Protein content of untreated mouse embryonic stem cells carrying a tamoxifen-inducible Ring1b deletion on a Ring1a-null background (1 to 413 of 1653)

These mouse embryonic stem cells lack Ring1a and carry a conditional Ring1b allele that is deleted when tamoxifen activates a Cre-ERT2 recombinase. Ring1a and Ring1b are the E3 ubiquitin ligases of Polycomb repressive complex 1 (PRC1), which monoubiquitylates histone H2A to repress genes. The cells here received no tamoxifen and so keep Ring1b. They were maintained on feeder fibroblasts and moved to gelatin-coated plates without feeders before harvest, and whole-cell lysates were measured against a heavy-labelled reference.

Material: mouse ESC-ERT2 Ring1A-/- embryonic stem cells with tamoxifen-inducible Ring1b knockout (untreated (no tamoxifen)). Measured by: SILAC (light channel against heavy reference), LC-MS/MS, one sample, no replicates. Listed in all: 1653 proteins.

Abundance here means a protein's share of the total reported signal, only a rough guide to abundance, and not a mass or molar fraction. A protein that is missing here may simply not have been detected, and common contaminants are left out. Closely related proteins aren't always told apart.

rank	gene	accession	protein name	share (%)
1	Hspd1	P63038	60 kDa heat shock protein, mitochondrial	7.4
2	Eef1a1	P10126	Elongation factor 1-alpha 1	2.9
3	Eef2	P58252	Elongation factor 2	2.6
4	Eno1	P17182	Alpha-enolase	2.3
5	Gapdh	P16858	Glyceraldehyde-3-phosphate dehydrogenase	1.9
6	Actg1	P63260	Actin, cytoplasmic 2	1.6
7	Hsp90ab1	P11499	Heat shock protein HSP 90-beta	1.4
8	Tuba1b	P05213	Tubulin alpha-1B chain	1.3
9	Ldha	P06151	L-lactate dehydrogenase A chain	1.3
10	H2bc12/H2bc7/Hist1h2bp/…	Q8CGP1	Histone H2B type 1-K	1.2
11	Rplp1	P47955	Large ribosomal subunit protein P1	1.2
12	Atp5f1b	P56480	ATP synthase F(1) complex catalytic subunit beta, mitochondrial	1.1
13	Hist1h2ap/Hist1h2ao/Hist1h2an/…	C0HKE9	Histone H2A type 1-P	1.1
14	Hnrnpk	P61979	Heterogeneous nuclear ribonucleoprotein K	1
15	Ppia	P17742	Peptidyl-prolyl cis-trans isomerase A	1
16	Pkm	P52480	Pyruvate kinase PKM	0.95
17	Kpnb1	P70168	Importin subunit beta-1	0.93
18	Hsp90aa1	P07901	Heat shock protein HSP 90-alpha	0.88
19	Tubb4b	P68372	Tubulin beta-4B chain	0.87
20	Atp5f1a	Q03265	ATP synthase F(1) complex subunit alpha, mitochondrial	0.73
21	Ywhag	P61982	14-3-3 protein gamma	0.69
22	Cltc	Q68FD5	Clathrin heavy chain 1	0.66
23	Mybbp1a	Q7TPV4	Myb-binding protein 1A	0.65
24	Cse1l	Q9ERK4	Exportin-2	0.65
25	Hsp90b1	P08113	Endoplasmin	0.64
26	Hspa8	P63017	Heat shock cognate 71 kDa protein	0.64
27	H3c2	P84228	Histone H3.2	0.61
28	Aldoa	P05064	Fructose-bisphosphate aldolase A	0.6
29	Eif4a1	P60843	Eukaryotic initiation factor 4A-I	0.59
30	H2ax	P27661	Histone H2AX	0.57
31	Phb1	P67778	Prohibitin 1	0.57
32	Ptbp1	P17225	Polypyrimidine tract-binding protein 1	0.55
33	Pgam1	Q9DBJ1	Phosphoglycerate mutase 1	0.51
34	Cct7	P80313	T-complex protein 1 subunit eta	0.51
35	Rpl9	P51410	Large ribosomal subunit protein uL6	0.48
36	Tcp1	P11983	T-complex protein 1 subunit alpha	0.48
37	Ncl	P09405	Nucleolin	0.48
38	Rps27a	P62983	Ubiquitin-ribosomal protein eS31 fusion protein	0.47
39	Kpna2	P52293	Importin subunit alpha-1	0.45
40	Rpl7a	P12970	Large ribosomal subunit protein eL8	0.43
41	Dhx9	O70133	ATP-dependent RNA helicase A	0.43
42	Npm1	Q61937	Nucleophosmin	0.42
43	Hnrnpf	Q9Z2X1	Heterogeneous nuclear ribonucleoprotein F	0.4
44	Gart	Q64737	Trifunctional purine biosynthetic protein adenosine-3	0.4
45	Vdac1	Q60932	Non-selective voltage-gated ion channel VDAC1	0.39
46	Rps2	P25444	Small ribosomal subunit protein uS5	0.38
47	Rpl7	P14148	Large ribosomal subunit protein uL30	0.38
48	Hnrnpa3	Q8BG05	Heterogeneous nuclear ribonucleoprotein A3	0.38
49	Sf3b1	Q99NB9	Splicing factor 3B subunit 1	0.36
50	Nap1l1	P28656	Nucleosome assembly protein 1-like 1	0.36
51	Pcna	P17918	Proliferating cell nuclear antigen	0.35
52	Cct6a	P80317	T-complex protein 1 subunit zeta	0.35
53	Slc25a4	P48962	ADP/ATP translocase 1	0.34
54	Tdh	Q8K3F7	L-threonine 3-dehydrogenase, mitochondrial	0.34
55	Hnrnpu	Q8VEK3	Heterogeneous nuclear ribonucleoprotein U	0.33
56	Hnrnpl	Q8R081	Heterogeneous nuclear ribonucleoprotein L	0.32
57	Rps24	P62849	Small ribosomal subunit protein eS24	0.32
58	Flnb	Q80X90	Filamin-B	0.32
59	Pabpc1	P29341	Polyadenylate-binding protein 1	0.32
60	Uba1	Q02053	Ubiquitin-like modifier-activating enzyme 1	0.31
61	Dpy30	Q99LT0	Protein dpy-30 homolog	0.3
62	Hnrnpa1	P49312	Heterogeneous nuclear ribonucleoprotein A1	0.3
63	Snrnp200	Q6P4T2	U5 small nuclear ribonucleoprotein 200 kDa helicase	0.3
64	Rbm3	O89086	RNA-binding protein 3	0.3
65	Eef1g	Q9D8N0	Elongation factor 1-gamma	0.29
66	Rpsa	P14206	Small ribosomal subunit protein uS2	0.29
67	Rps7	P62082	Small ribosomal subunit protein eS7	0.28
68	Ddx39b	Q9Z1N5	Spliceosome RNA helicase Ddx39b	0.28
69	Fasn	P19096	Fatty acid synthase	0.28
70	P4hb	P09103	Protein disulfide-isomerase	0.28
71	Cct2	P80314	T-complex protein 1 subunit beta	0.27
72	Trim28	Q62318	Transcription intermediary factor 1-beta	0.27
73	Rplp0	P14869	Large ribosomal subunit protein uL10	0.27
74	Ctnna1	P26231	Catenin alpha-1	0.26
75	Rps12	P63323	Small ribosomal subunit protein eS12	0.26
76	Gpi	P06745	Glucose-6-phosphate isomerase	0.26
77	Cand1	Q6ZQ38	Cullin-associated NEDD8-dissociated protein 1	0.26
78	Atp5f1d	Q9D3D9	ATP synthase F(1) complex subunit delta, mitochondrial	0.25
79	Ddx18	Q8K363	ATP-dependent RNA helicase DDX18	0.25
80	Atic	Q9CWJ9	Bifunctional purine biosynthesis protein ATIC	0.24
81	Ctbp2	P56546	C-terminal-binding protein 2	0.24
82	Paics	Q9DCL9	Bifunctional phosphoribosylaminoimidazole carboxylase/phosphoribosylaminoimidazole succinocarboxamide synthetase	0.24
83	Rpl15	Q9CZM2	Large ribosomal subunit protein eL15	0.23
84	Rps14	P62264	Small ribosomal subunit protein uS11	0.23
85	Pgk1	P09411	Phosphoglycerate kinase 1	0.23
86	Serpinh1	P19324	Serpin H1	0.23
87	Cfl1	P18760	Cofilin-1	0.23
88	Mthfd1	Q922D8	C-1-tetrahydrofolate synthase, cytoplasmic	0.23
89	Capzb	P47757	F-actin-capping protein subunit beta	0.23
90	Eif4a3	Q91VC3	Eukaryotic initiation factor 4A-III	0.22
91	Adh5	P28474	Alcohol dehydrogenase class-3	0.22
92	Pcbp1	P60335	Poly(rC)-binding protein 1	0.22
93	Tubb5	P99024	Tubulin beta-5 chain	0.21
94	Msh2	P43247	DNA mismatch repair protein Msh2	0.21
95	Vcp	Q01853	Transitional endoplasmic reticulum ATPase	0.21
96	Tkt	P40142	Transketolase	0.21
97	Calr	P14211	Calreticulin	0.21
98	Hnrnpa2b1	O88569	Heterogeneous nuclear ribonucleoproteins A2/B1	0.2
99	Rpl11	Q9CXW4	Large ribosomal subunit protein uL5	0.2
100	Mthfd1l	Q3V3R1	Monofunctional C1-tetrahydrofolate synthase, mitochondrial	0.2
101	Eprs1	Q8CGC7	Bifunctional glutamate/proline--tRNA ligase	0.2
102	Rpl3	P27659	Large ribosomal subunit protein uL3	0.2
103	Mars1	Q68FL6	Methionine--tRNA ligase, cytoplasmic	0.2
104	Hspa9	P38647	Stress-70 protein, mitochondrial	0.2
105	Snrpd1	P62315	Small nuclear ribonucleoprotein Sm D1	0.2
106	Ran	P62827	GTP-binding nuclear protein Ran	0.2
107	Ipo5	Q8BKC5	Importin-5	0.19
108	Supt16h	Q920B9	FACT complex subunit SPT16	0.19
109	Ddx5	Q61656	Probable ATP-dependent RNA helicase DDX5	0.19
110	Pfn1	P62962	Profilin-1	0.19
111	Mdh2	P08249	Malate dehydrogenase, mitochondrial	0.19
112	Cct5	P80316	T-complex protein 1 subunit epsilon	0.19
113	Hspa4	Q61316	Heat shock 70 kDa protein 4	0.19
114	Cox5a	P12787	Cytochrome c oxidase subunit 5A, mitochondrial	0.18
115	Mcm3	P25206	DNA replication licensing factor MCM3	0.18
116	Psmb7	P70195	Proteasome subunit beta type-7	0.18
117	Eif5a	P63242	Eukaryotic translation initiation factor 5A-1	0.18
118	Ppid	Q9CR16	Peptidyl-prolyl cis-trans isomerase D	0.18
119	Nono	Q99K48	Non-POU domain-containing octamer-binding protein	0.18
120	Cct3	P80318	T-complex protein 1 subunit gamma	0.18
121	Nup155	Q99P88	Nuclear pore complex protein Nup155	0.18
122	Hk2	O08528	Hexokinase-2	0.18
123	Prdx1	P35700	Peroxiredoxin-1	0.17
124	Rps3	P62908	Small ribosomal subunit protein uS3	0.17
125	Cct4	P80315	T-complex protein 1 subunit delta	0.17
126	Rack1	P68040	Small ribosomal subunit protein RACK1	0.17
127	Shmt2	Q9CZN7	Serine hydroxymethyltransferase, mitochondrial	0.17
128	Hspa5	P20029	Endoplasmic reticulum chaperone BiP	0.17
129	Eif6	O55135	Eukaryotic translation initiation factor 6	0.17
130	Actn4	P57780	Alpha-actinin-4	0.16
131	Ube2n	P61089	Ubiquitin-conjugating enzyme E2 N	0.16
132	Fbl	P35550	rRNA 2'-O-methyltransferase fibrillarin	0.16
133	Lars1	Q8BMJ2	Leucine--tRNA ligase, cytoplasmic	0.16
134	Ddx3x	Q62167	ATP-dependent RNA helicase DDX3X	0.16
135	Etfa	Q99LC5	Electron transfer flavoprotein subunit alpha, mitochondrial	0.16
136	Cct8	P42932	T-complex protein 1 subunit theta	0.16
137	Psmd7	P26516	26S proteasome non-ATPase regulatory subunit 7	0.16
138	Eif3f	Q9DCH4	Eukaryotic translation initiation factor 3 subunit F	0.16
139	Upp1	P52624	Uridine phosphorylase 1	0.16
140	Eftud2	O08810	116 kDa U5 small nuclear ribonucleoprotein component	0.16
141	Cad	B2RQC6	Multifunctional protein CAD	0.15
142	Rplp2	P99027	Large ribosomal subunit protein P2	0.15
143	Ywhae	P62259	14-3-3 protein epsilon	0.15
144	Hadha	Q8BMS1	Trifunctional enzyme subunit alpha, mitochondrial	0.15
145	Mcm6	P97311	DNA replication licensing factor MCM6	0.15
146	Cacybp	Q9CXW3	Calcyclin-binding protein	0.15
147	Uggt1	Q6P5E4	UDP-glucose:glycoprotein glucosyltransferase 1	0.15
148	Skp1	Q9WTX5	S-phase kinase-associated protein 1	0.15
149	Tpt1	P63028	Translationally-controlled tumor protein	0.14
150	Rpl5	P47962	Large ribosomal subunit protein uL18	0.14
151	Hnrnpab	Q99020	Heterogeneous nuclear ribonucleoprotein A/B	0.14
152	Pdia3	P27773	Protein disulfide-isomerase A3	0.14
153	Set	Q9EQU5	Protein SET	0.14
154	Mif	P34884	Macrophage migration inhibitory factor	0.14
155	H4c1	P62806	Histone H4	0.14
156	Rps6	P62754	Small ribosomal subunit protein eS6	0.14
157	Kars1	Q99MN1	Lysine--tRNA ligase	0.14
158	Uba2	Q9Z1F9	SUMO-activating enzyme subunit 2	0.14
159	Ganab	Q8BHN3	Neutral alpha-glucosidase AB	0.14
160	Hnrnph1	O35737	Heterogeneous nuclear ribonucleoprotein H	0.14
161	Xpo1	Q6P5F9	Exportin-1	0.13
162	Acly	Q91V92	ATP-citrate synthase	0.13
163	Eef1b	O70251	Elongation factor 1-beta	0.13
164	Rpl6	P47911	Large ribosomal subunit protein eL6	0.13
165	Matr3	Q8K310	Matrin-3	0.13
166	Nasp	Q99MD9	Nuclear autoantigenic sperm protein	0.13
167	Fdps	Q920E5	Farnesyl pyrophosphate synthase	0.13
168	Aprt	P08030	Adenine phosphoribosyltransferase	0.13
169	Ube2d3/Ube2d2	P61079	Ubiquitin-conjugating enzyme E2 D3	0.13
170	Ass1	P16460	Argininosuccinate synthase	0.12
171	Pcbp2	Q61990	Poly(rC)-binding protein 2	0.12
172	Slc3a2	P10852	Amino acid transporter heavy chain SLC3A2	0.12
173	Rpl12	P35979	Large ribosomal subunit protein uL11	0.12
174	Slc25a3	Q8VEM8	Solute carrier family 25 member 3	0.12
175	Sf3b3	Q921M3	Splicing factor 3B subunit 3	0.12
176	Atp5pb	Q9CQQ7	ATP synthase peripheral stalk subunit b, mitochondrial	0.12
177	Psmb2	Q9R1P3	Proteasome subunit beta type-2	0.12
178	Psmd1	Q3TXS7	26S proteasome non-ATPase regulatory subunit 1	0.12
179	Mcm7	Q61881	DNA replication licensing factor MCM7	0.12
180	Ddx1	Q91VR5	ATP-dependent RNA helicase DDX1	0.11
181	Rrp1	P56183	Ribosomal RNA processing protein 1 homolog A	0.11
182	H2az2/H2az1	Q3THW5	Histone H2A.V	0.11
183	Ilf2	Q9CXY6	Interleukin enhancer-binding factor 2	0.11
184	Lmnb1	P14733	Lamin-B1	0.11
185	Acadm	P45952	Medium-chain specific acyl-CoA dehydrogenase, mitochondrial	0.11
186	Ywhab	Q9CQV8	14-3-3 protein beta/alpha	0.11
187	Aars1	Q8BGQ7	Alanine--tRNA ligase, cytoplasmic	0.11
188	Lrpprc	Q6PB66	Leucine-rich PPR motif-containing protein, mitochondrial	0.11
189	Mcm4	P49717	DNA replication licensing factor MCM4	0.11
190	Pgd	Q9DCD0	6-phosphogluconate dehydrogenase, decarboxylating	0.11
191	Rbbp4	Q60972	Histone-binding protein RBBP4	0.11
192	Fkbp4	P30416	Peptidyl-prolyl cis-trans isomerase FKBP4	0.11
193	Prpf8	Q99PV0	Pre-mRNA-processing-splicing factor 8	0.11
194	Stip1	Q60864	Stress-induced-phosphoprotein 1	0.11
195	Ppp2r1a	Q76MZ3	Serine/threonine-protein phosphatase 2A 65 kDa regulatory subunit A alpha isoform	0.11
196	Rpl4	Q9D8E6	Large ribosomal subunit protein uL4	0.1
197	Senp3	Q9EP97	Sentrin-specific protease 3	0.1
198	Hspb1	P14602	Heat shock protein beta-1	0.1
199	Lap3	Q9CPY7	Cytosol aminopeptidase	0.1
200	Etf1	Q8BWY3	Eukaryotic peptide chain release factor subunit 1	0.1
201	Vars1	Q9Z1Q9	Valine--tRNA ligase	0.1
202	Ywhaz	P63101	14-3-3 protein zeta/delta	0.1
203	Sae1	Q9R1T2	SUMO-activating enzyme subunit 1	0.1
204	Glrx3	Q9CQM9	Glutaredoxin-3	0.099
205	Wdr43	Q6ZQL4	WD repeat-containing protein 43	0.098
206	Ddb1	Q3U1J4	DNA damage-binding protein 1	0.098
207	Rps4x	P62702	Small ribosomal subunit protein eS4	0.098
208	Tardbp	Q921F2	TAR DNA-binding protein 43	0.097
209	Psmd2	Q8VDM4	26S proteasome non-ATPase regulatory subunit 2	0.096
210	Dync1h1	Q9JHU4	Cytoplasmic dynein 1 heavy chain 1	0.094
211	Rpl10a	P53026	Large ribosomal subunit protein uL1	0.093
212	Lig1	P37913	DNA ligase 1	0.093
213	Tpi1	P17751	Triosephosphate isomerase	0.092
214	Arf3/Arf1/Arf2	P61205	ADP-ribosylation factor 3	0.092
215	Mcm2	P97310	DNA replication licensing factor MCM2	0.091
216	Rps8	P62242	Small ribosomal subunit protein eS8	0.088
217	Rps17	P63276	Small ribosomal subunit protein eS17	0.088
218	Rps23	P62267	Small ribosomal subunit protein uS12	0.088
219	Hadh	Q61425	Hydroxyacyl-coenzyme A dehydrogenase, mitochondrial	0.086
220	Pdia6	Q922R8	Protein disulfide-isomerase A6	0.086
221	Pa2g4	P50580	Proliferation-associated protein 2G4	0.086
222	Dnaja2	Q9QYJ0	DnaJ homolog subfamily A member 2	0.085
223	Hdac1	O09106	Histone deacetylase 1	0.085
224	Rps3a	P97351	Small ribosomal subunit protein eS1	0.084
225	Ppp1ca	P62137	Serine/threonine-protein phosphatase PP1-alpha catalytic subunit	0.084
226	Psmd8	Q9CX56	26S proteasome non-ATPase regulatory subunit 8	0.084
227	Psmd12	Q9D8W5	26S proteasome non-ATPase regulatory subunit 12	0.084
228	Tubb2b	Q9CWF2	Tubulin beta-2B chain	0.084
229	Gdi2	Q61598	Rab GDP dissociation inhibitor beta	0.083
230	Ahcy	P50247	Adenosylhomocysteinase	0.083
231	Nol6	Q8R5K4	Nucleolar protein 6	0.082
232	Ddx39a	Q8VDW0	ATP-dependent RNA helicase DDX39A	0.082
233	Ftsj3	Q9DBE9	pre-rRNA 2'-O-ribose RNA methyltransferase FTSJ3	0.082
234	Sdha	Q8K2B3	Succinate dehydrogenase [ubiquinone] flavoprotein subunit, mitochondrial	0.08
235	Tomm20	Q9DCC8	Mitochondrial import receptor subunit TOM20 homolog	0.08
236	Impdh2	P24547	Inosine-5'-monophosphate dehydrogenase 2	0.08
237	Bzw1	Q9CQC6	eIF5-mimic protein 2	0.08
238	Kpna1	Q60960	Importin subunit alpha-5	0.079
239	Adk	P55264	Adenosine kinase	0.079
240	Nme1	P15532	Nucleoside diphosphate kinase A	0.079
241	Iars2	Q8BIJ6	Isoleucine--tRNA ligase, mitochondrial	0.078
242	Nop56	Q9D6Z1	Nucleolar protein 56	0.077
243	Rps10	P63325	Small ribosomal subunit protein eS10	0.076
244	Myh9	Q8VDD5	Myosin-9	0.076
245	Noc2l	Q9WV70	Nucleolar complex protein 2 homolog	0.076
246	Prpf19	Q99KP6	Pre-mRNA-processing factor 19	0.075
247	Parp1	P11103	Poly [ADP-ribose] polymerase 1	0.075
248	Ndufs7	Q9DC70	NADH dehydrogenase [ubiquinone] iron-sulfur protein 7, mitochondrial	0.075
249	Umps	P13439	Uridine 5'-monophosphate synthase	0.075
250	Mbd3	Q9Z2D8	Methyl-CpG-binding domain protein 3	0.074
251	Vdac2	Q60930	Non-selective voltage-gated ion channel VDAC2	0.074
252	Ipo7	Q9EPL8	Importin-7	0.074
253	Mtch2	Q791V5	Mitochondrial carrier homolog 2	0.073
254	Hsd17b10	O08756	3-hydroxyacyl-CoA dehydrogenase type-2	0.073
255	Ezr	P26040	Ezrin	0.072
256	Polr2h	Q923G2	DNA-directed RNA polymerases I, II, and III subunit RPABC3	0.072
257	Scarb2	O35114	Lysosome membrane protein 2	0.071
258	Alyref/Alyref2	O08583	THO complex subunit 4	0.07
259	Nop58	Q6DFW4	Nucleolar protein 58	0.07
260	Rpl17	Q9CPR4	Large ribosomal subunit protein uL22	0.069
261	Anp32e	P97822	Acidic leucine-rich nuclear phosphoprotein 32 family member E	0.069
262	Arhgdia	Q99PT1	Rho GDP-dissociation inhibitor 1	0.069
263	Got2	P05202	Aspartate aminotransferase, mitochondrial	0.068
264	Rpl23a	P62751	Large ribosomal subunit protein uL23	0.068
265	Cap1	P40124	Adenylyl cyclase-associated protein 1	0.068
266	Eif3k	Q9DBZ5	Eukaryotic translation initiation factor 3 subunit K	0.068
267	Wdr77	Q99J09	Methylosome protein WDR77	0.067
268	Rpa1	Q8VEE4	Replication protein A 70 kDa DNA-binding subunit	0.067
269	Hsd17b12	O70503	Very-long-chain 3-oxoacyl-CoA reductase	0.067
270	Idh3a	Q9D6R2	Isocitrate dehydrogenase [NAD] subunit alpha, mitochondrial	0.066
271	Prmt1	Q9JIF0	Protein arginine N-methyltransferase 1	0.066
272	Slc25a13	Q9QXX4	Electrogenic aspartate/glutamate antiporter SLC25A13, mitochondrial	0.066
273	Tufm	Q8BFR5	Elongation factor Tu, mitochondrial	0.065
274	Slc25a5	P51881	ADP/ATP translocase 2	0.065
275	Sfpq	Q8VIJ6	Splicing factor, proline- and glutamine-rich	0.065
276	Gfm2	Q8R2Q4	Ribosome-releasing factor 2, mitochondrial	0.064
277	Mcm5	P49718	DNA replication licensing factor MCM5	0.064
278	Hnrnpm	Q9D0E1	Heterogeneous nuclear ribonucleoprotein M	0.064
279	Plec	Q9QXS1	Plectin	0.063
280	Ssrp1	Q08943	FACT complex subunit SSRP1	0.063
281	Msh6	P54276	DNA mismatch repair protein Msh6	0.063
282	Anp32a	O35381	Acidic leucine-rich nuclear phosphoprotein 32 family member A	0.063
283	Prdx6	O08709	Peroxiredoxin-6	0.061
284	Rsl1d1	Q8BVY0	Ribosomal L1 domain-containing protein 1	0.061
285	Nhp2	Q9CRB2	H/ACA ribonucleoprotein complex subunit 2	0.061
286	Rps15a	P62245	Small ribosomal subunit protein uS8	0.061
287	Prdx2	Q61171	Peroxiredoxin-2	0.061
288	Snrpa1	P57784	U2 small nuclear ribonucleoprotein A'	0.06
289	Aldh2	P47738	Aldehyde dehydrogenase, mitochondrial	0.06
290	Hspe1	Q64433	10 kDa heat shock protein, mitochondrial	0.06
291	Eef1d	P57776	Elongation factor 1-delta	0.06
292	Gmps	Q3THK7	GMP synthase [glutamine-hydrolyzing]	0.06
293	Ube2k	P61087	Ubiquitin-conjugating enzyme E2 K	0.06
294	Blmh	Q8R016	Bleomycin hydrolase	0.059
295	Hnrnpc	Q9Z204	Heterogeneous nuclear ribonucleoproteins C1/C2	0.059
296	Atxn10	P28658	Ataxin-10	0.059
297	Uchl5	Q9WUP7	Ubiquitin carboxyl-terminal hydrolase isozyme L5	0.059
298	Mdh1	P14152	Malate dehydrogenase, cytoplasmic	0.058
299	Utp20	Q5XG71	Small subunit processome component 20 homolog	0.058
300	Smarcc1	P97496	SWI/SNF complex subunit SMARCC1	0.058
301	Snd1	Q78PY7	Staphylococcal nuclease domain-containing protein 1	0.058
302	Sfn	O70456	14-3-3 protein sigma	0.058
303	Serbp1	Q9CY58	SERPINE1 mRNA-binding protein 1	0.058
304	Nudt21	Q9CQF3	Cleavage and polyadenylation specificity factor subunit 5	0.057
305	Dstn	Q9R0P5	Destrin	0.057
306	Snrpe	P62305	Small nuclear ribonucleoprotein E	0.057
307	Slc38a4	Q8R1S9	Sodium-coupled neutral amino acid transporter 4	0.057
308	Rars1	Q9D0I9	Arginine--tRNA ligase, cytoplasmic	0.056
309	Adsl	P54822	Adenylosuccinate lyase	0.056
310	Tomm40	Q9QYA2	Mitochondrial import receptor subunit TOM40 homolog	0.055
311	Psmc4	P54775	26S proteasome regulatory subunit 6B	0.055
312	Lonp1	Q8CGK3	Lon protease homolog, mitochondrial	0.055
313	Psma5	Q9Z2U1	Proteasome subunit alpha type-5	0.054
314	Ipo9	Q91YE6	Importin-9	0.054
315	Eif3a	P23116	Eukaryotic translation initiation factor 3 subunit A	0.054
316	Psat1	Q99K85	Phosphoserine aminotransferase	0.053
317	Kpna4	O35343	Importin subunit alpha-3	0.053
318	Adss2	P46664	Adenylosuccinate synthetase isozyme 2	0.053
319	Caprin1	Q60865	Caprin-1	0.053
320	Pfkl	P12382	ATP-dependent 6-phosphofructokinase, liver type	0.052
321	Tbl3	Q8C4J7	Transducin beta-like protein 3	0.052
322	Naca	Q60817	Nascent polypeptide-associated complex subunit alpha	0.052
323	Rpl22	P67984	Large ribosomal subunit protein eL22	0.052
324	Actr3	Q99JY9	Actin-related protein 3	0.052
325	Ctnnb1	Q02248	Catenin beta-1	0.052
326	Tnpo1	Q8BFY9	Transportin-1	0.052
327	Me2	Q99KE1	NAD-dependent malic enzyme, mitochondrial	0.052
328	Mtx2	O88441	Metaxin-2	0.051
329	Rps11	P62281	Small ribosomal subunit protein uS17	0.051
330	Nme2	Q01768	Nucleoside diphosphate kinase B	0.051
331	Btf3	Q64152	Transcription factor BTF3	0.05
332	Idh1	O88844	Isocitrate dehydrogenase [NADP] cytoplasmic	0.05
333	Psmd13	Q9WVJ2	26S proteasome non-ATPase regulatory subunit 13	0.05
334	Rpn2	Q9DBG6	Dolichyl-diphosphooligosaccharide--protein glycosyltransferase subunit 2	0.05
335	Hnrnpa0	Q9CX86	Heterogeneous nuclear ribonucleoprotein A0	0.05
336	Tra2b	P62996	Transformer-2 protein homolog beta	0.049
337	Hsph1	Q61699	Heat shock protein 105 kDa	0.049
338	Eif2s3x	Q9Z0N1	Eukaryotic translation initiation factor 2 subunit 3, X-linked	0.049
339	Rpl30	P62889	Large ribosomal subunit protein eL30	0.049
340	Xrcc5	P27641	X-ray repair cross-complementing protein 5	0.049
341	Magoh/Magohb	P61327	Protein mago nashi homolog	0.049
342	Dcakd	Q8BHC4	Dephospho-CoA kinase domain-containing protein	0.048
343	Hnrnpd	Q60668	Heterogeneous nuclear ribonucleoprotein D0	0.048
344	Arpc2	Q9CVB6	Actin-related protein 2/3 complex subunit 2	0.048
345	Mrps28	Q9CY16	Small ribosomal subunit protein bS1m	0.048
346	Phb2	O35129	Prohibitin-2	0.048
347	Shmt1	P50431	Serine hydroxymethyltransferase, cytosolic	0.048
348	Psmb6	Q60692	Proteasome subunit beta type-6	0.048
349	Txn	P10639	Thioredoxin	0.048
350	Mtrex	Q9CZU3	Exosome RNA helicase MTR4	0.047
351	Pgls	Q9CQ60	6-phosphogluconolactonase	0.047
352	Psmd5	Q8BJY1	26S proteasome non-ATPase regulatory subunit 5	0.047
353	Akr1b1	P45376	Aldo-keto reductase family 1 member B1	0.047
354	Prps1	Q9D7G0	Ribose-phosphate pyrophosphokinase 1	0.046
355	Eif3h	Q91WK2	Eukaryotic translation initiation factor 3 subunit H	0.046
356	Huwe1	Q7TMY8	E3 ubiquitin-protein ligase HUWE1	0.046
357	Ssb	P32067	Lupus La protein homolog	0.046
358	Rpl8	P62918	Large ribosomal subunit protein uL2	0.046
359	Abce1	P61222	ATP-binding cassette sub-family E member 1	0.046
360	Rcc2	Q8BK67	Protein RCC2	0.046
361	Rif1	Q6PR54	Telomere-associated protein RIF1	0.045
362	Cndp2	Q9D1A2	Cytosolic non-specific dipeptidase	0.045
363	Ctsd	P18242	Cathepsin D	0.045
364	Dhx15	O35286	ATP-dependent RNA helicase DHX15	0.045
365	Actbl2	Q8BFZ3	Beta-actin-like protein 2	0.045
366	Pnp	P23492	Purine nucleoside phosphorylase	0.045
367	Glud1	P26443	Glutamate dehydrogenase 1, mitochondrial	0.045
368	Nudc	O35685	Nuclear migration protein nudC	0.044
369	Kpna3	O35344	Importin subunit alpha-4	0.044
370	Taldo1	Q93092	Transaldolase	0.043
371	Ube2i	P63280	SUMO-conjugating enzyme UBC9	0.043
372	Pelp1	Q9DBD5	Proline-, glutamic acid- and leucine-rich protein 1	0.043
373	Elp1	Q7TT37	Elongator complex protein 1	0.043
374	Jup	Q02257	Junction plakoglobin	0.043
375	Ak2	Q9WTP6	Adenylate kinase 2, mitochondrial	0.042
376	Eif1/Eif1b	P48024	Eukaryotic translation initiation factor 1	0.042
377	Actc1/Acta1	P68033	Actin, alpha cardiac muscle 1	0.042
378	Psmd3	P14685	26S proteasome non-ATPase regulatory subunit 3	0.041
379	Cdk1	P11440	Cyclin-dependent kinase 1	0.041
380	Blvrb	Q923D2	Flavin reductase (NADPH)	0.041
381	Rrm1	P07742	Ribonucleoside-diphosphate reductase large subunit	0.041
382	Rpl18	P35980	Large ribosomal subunit protein eL18	0.041
383	Ruvbl1	P60122	RuvB-like 1	0.041
384	Tcea1	P10711	Transcription elongation factor A protein 1	0.041
385	U2af2	P26369	Splicing factor U2AF 65 kDa subunit	0.041
386	Dnaja3	Q99M87	DnaJ homolog subfamily A member 3, mitochondrial	0.041
387	Hat1	Q8BY71	Histone acetyltransferase type B catalytic subunit	0.041
388	G3bp1	P97855	Ras GTPase-activating protein-binding protein 1	0.04
389	Ptma	P26350	Prothymosin alpha	0.04
390	Rpl27	P61358	Large ribosomal subunit protein eL27	0.04
391	Rbm39	Q8VH51	RNA-binding protein 39	0.04
392	Gars1	Q9CZD3	Glycine--tRNA ligase	0.04
393	Vim	P20152	Vimentin	0.04
394	G3bp2	P97379	Ras GTPase-activating protein-binding protein 2	0.04
395	Fus	P56959	RNA-binding protein FUS	0.039
396	Hdlbp	Q8VDJ3	Vigilin	0.039
397	Slc25a11	Q9CR62	Mitochondrial 2-oxoglutarate/malate carrier protein	0.039
398	Gpd2	Q64521	Glycerol-3-phosphate dehydrogenase, mitochondrial	0.039
399	Rps5	P97461	Small ribosomal subunit protein uS7	0.039
400	Pdia5	Q921X9	Protein disulfide-isomerase A5	0.039
401	Actl6a	Q9Z2N8	Actin-like protein 6A	0.039
402	Rpl32	P62911	Large ribosomal subunit protein eL32	0.039
403	Sf3b4	Q8QZY9	Splicing factor 3B subunit 4	0.039
404	Rps18	P62270	Small ribosomal subunit protein uS13	0.039
405	Psma1	Q9R1P4	Proteasome subunit alpha type-1	0.038
406	Cbx5	Q61686	Chromobox protein homolog 5	0.038
407	Sf3a1	Q8K4Z5	Splicing factor 3A subunit 1	0.038
408	Fh	P97807	Fumarate hydratase, mitochondrial	0.038
409	C1qbp	O35658	Complement component 1 Q subcomponent-binding protein, mitochondrial	0.038
410	Urb1	Q571H0	Nucleolar pre-ribosomal-associated protein 1	0.038
411	Ahsa1	Q8BK64	Activator of 90 kDa heat shock protein ATPase homolog 1	0.038
412	Psma7	Q9Z2U0	Proteasome subunit alpha type-7	0.038
413	Ppib	P24369	Peptidyl-prolyl cis-trans isomerase B	0.038

The mitochondrial chaperonin Hspd1 leads the list, followed by translation elongation factors, glycolytic enzymes, actin, tubulin and HSP90. This is typical of a fast-growing stem cell lysate. Core histones H2B, H2A, H3 and H2AX also rank high, as expected for a whole-cell extract of rapidly dividing cells.